Mus musculus Plce1 – 1-phosphatidylinositol 4,5-bisphosphate phosphodiesterase epsilon-1 [Q8K4S1]

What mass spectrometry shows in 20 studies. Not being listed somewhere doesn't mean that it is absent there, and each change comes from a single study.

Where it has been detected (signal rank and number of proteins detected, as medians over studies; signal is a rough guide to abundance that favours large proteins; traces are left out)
glomeruli | no. 2200 of 9700 (1 study)
cortical GFP-negative cells | no. 1500 of 3900 (2 studies, 960 to 2100)
cortex | no. 2700 of 6700 (1 study)
hippocampal neurons | no. 2900 of 7300 (2 studies, 1500 to 4200)
cortical neurons | no. 3000 of 6900 (1 study)
podocytes | no. 2700 of 5500 (2 studies, 2100 to 3300)
brain | no. 3300 of 7800 (3 studies, 240 to 6000)
epididymal white adipose tissue | no. 2600 of 4400 (1 study)
kidney | no. 4400 of 9400 (2 studies, 1800 to 7000)
brain endothelial cells | no. 4800 of 7200 (1 study)
thoracic aorta | no. 5400 of 7900 (1 study)

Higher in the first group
32 °C vs 37 °C, both in 350 mOsm/l medium — quiescent primary lung fibroblasts from mice, grown to confluence in culture — 1.3x (n=2)
Pkp2 conditional knockout vs control — right ventricle of mice — 1.5x (n=5)

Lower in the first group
wild-type C. rodentium-attached cells (6 dpi) vs uninfected — EpCAM+ colonic epithelial cells sorted from distal colon of C57BL/6 mice — 1.4x (n=3)
CCl4 vs olive oil control — liver of male C57BL/6 mice — 1.4x (n=3)
bleomycin-induced fibrosis at day 28 vs healthy day 0 — lung tissue of mice — 2x (n=4)

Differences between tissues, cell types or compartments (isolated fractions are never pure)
GFP-positive interneurons vs GFP-negative cells, both from sham mice — Mus musculus — 2.6x lower (n=6)
GFP-positive interneurons vs GFP-negative cells, both sham — Mus musculus — 2.8x higher (n=6)
podocytes vs endothelial cells — Mus musculus — quantified only in podocyte (n=5)